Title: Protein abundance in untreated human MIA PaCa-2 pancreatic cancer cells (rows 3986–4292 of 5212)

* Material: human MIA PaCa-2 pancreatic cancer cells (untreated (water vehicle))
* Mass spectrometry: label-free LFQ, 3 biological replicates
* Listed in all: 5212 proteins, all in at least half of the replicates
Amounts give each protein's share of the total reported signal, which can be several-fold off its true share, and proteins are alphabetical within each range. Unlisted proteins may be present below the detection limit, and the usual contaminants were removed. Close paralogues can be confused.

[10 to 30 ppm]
AAGAB; AARS2; ABR; ACBD6; ADAM17; AFF4; ALG1; AMD1; ANGEL2; ANKRD54; ANTXR2; ARHGAP18; ASCC2; ATG7; ATN1; ATP6V0A1; BLOC1S4; BRI3BP; BSDC1; BTBD2.
BUB1B; C2orf69; C5orf24; CACTIN; CAMK2D; CAMSAP1; CAPRIN2; CARD17P; CARD19; CCDC93; CCN1; CD276; CDC25C; CDC40; CDCA2; CDCA3; CDKAL1; CDKN2AIP; CGREF1; CHAMP1.
CHD2; CHD8; CHEK1; CHEK2; CNOT11; COG1; COG7; COL18A1; COL6A1; COMMD4; COPRS; COQ3; COQ7; CORO1A; CTNNAL1; DDR2; DDX28; DERPC; DNAJB12; DNAJC17.
DPH7; DTX3L; DUS1L; ECD; EEF2K; EHMT2; EIF4ENIF1; ELP4; ELP6; EMC3; EMC6; ERGIC2; ETFDH; EXOC1; FAM234A; FAM83G; FASTKD1; FBXO11; FBXO33; FBXO6.
FBXW11/BTRC; FGF2; FHL1; FLCN; FOSL1; FSAF1; FXN; FYCO1; GATAD1; GCC1; GGA2; GGCX; GGPS1; GM2A; GPALPP1; GPAT4; GPN3; GUSB; HAUS1; HAUS6.
HDAC3; HDHD3; HJURP; HNMT; HPS5; ICMT; IFI35; IGFBP6; INTS11; INTS2; KCTD5; KDELR1; KDM3A; KEAP1; KIZ; KLHL11; KNOP1; L1RE1; LACTB; LCMT1.
LMAN2L; LPIN1; LRRC58; LYRM4; MAP3K4; MB21D2; MBNL2; MDC1; MECR; MED1; MED14; MED23; MED4; METTL15; MICAL3; MICALL1; MINK1; MKRN2; MLLT1; MLPH.
MLST8; MMACHC; MOSPD2; MRPL35; MRPL55; MRPS11; MTHFS; MTMR14; MTMR6; MZT2B; NAA40; NADK; NBAS; NBR1; NCOA7; NDUFA13; NDUFC2/NDUFC2-KCTD14; NDUFS4; NFAT5; NFYA.
NGLY1; NIPBL; NMNAT1; NOL8; NR3C1; NRAS; NRF1; NSMCE4A; NSRP1; NSUN4; OCIAD2; ODR4; ORC6; ORMDL1/ORMDL2; OTUD7B; PARG; PBRM1; PCCB; PCIF1; PCYOX1L.
PDZD11; PEX16; PEX5; PHACTR4; PHKG2; PIAS2; PLA2G15; PLXNA1; POLE; POLR3C; PPP1R21; PPP4R3B; PRKAR1B; PRKAR2B; PRKCZ; PRORP; PRPF18; PRRC2B; PTGR2; RAB12.
RAB4A; RAB6B; RABL3; RANBP10; RAP2C; RAPGEF6; RARS2; RASAL2; RBM19; RBM45; RBM47; REEP3; REL; RINT1; RNASEH2B; RNASET2; RNF149; RNGTT; RPRD2; RPTOR.
RSF1; SARM1; SCRN3; SDC4; SEC24B; SELENOI; SEPHS2; SEPTIN6; SERPINA3; SETD1A; SGPL1; SHOC2; SIRT5; SIRT6; SKA1; SLC25A12; SLC25A17; SLC33A1; SLC35F6; SLC4A2.
SLC4A7; SMARCAD1; SMARCC2; SMC5; SMC6; SNF8; SNTB2; SP1; SPECC1L; SPG7; SPIN1; SPIRE1; STAT5B/STAT5A; STEAP3; STK32C; STX18; STXBP5; SYNRG; TACC1; TAF6.
TANGO6; TAOK2; TAP2; TFCP2; THAP12; TIMP2; TJAP1; TLE3; TMED8; TMEM192; TMEM201; TMEM87A; TMF1; TOP3B; TRAPPC1; TRAPPC12; TRAPPC4; TRIM26; TTC19; TTF2.
TTL; TXNDC15; TXNIP; TYW3; UBE2J1; UBE2L6; UBE2Q1; UBE4A; UQCC2; USP19; USP48; VIPAS39; VPS33B; VPS52; WBP2; XIAP; XRN1; YPEL5; ZMAT2; ZMYM2.
ZMYM4; ZNF146; ZNF318; ZNF668; ZNF687; ZNHIT2; ZNHIT6.